# AT4g36960/C7A10_400 (AP22.66), Arabidopsis thaliana

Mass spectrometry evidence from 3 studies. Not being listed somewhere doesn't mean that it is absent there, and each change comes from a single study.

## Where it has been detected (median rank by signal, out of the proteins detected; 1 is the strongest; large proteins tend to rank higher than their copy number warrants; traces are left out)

  whole plant: #4600 of 10000 (1 study)
  seed: #4000 of 7800 (1 study)
  seedling: #4000 of 6800 (1 study)